Title: PRKAG2 – Uncharacterized protein, Gallus gallus

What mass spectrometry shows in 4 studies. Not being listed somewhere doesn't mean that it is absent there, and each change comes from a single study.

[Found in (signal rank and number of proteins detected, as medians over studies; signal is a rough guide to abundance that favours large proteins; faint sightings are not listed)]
* liver; no. 130 of 5300 (1 study)
* midbrain; no. 2500 of 5800 (1 study)
* brain; no. 3500 of 6300 (1 study)
* chondrogenic micromass culture; no. 4000 of 5900 (1 study)

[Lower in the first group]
* day 15 vs day 1 of chondrogenic culture — chondrogenic micromass cultures from chicken embryonic limb bud chondroprogenitor cells — 1.5× (n=3)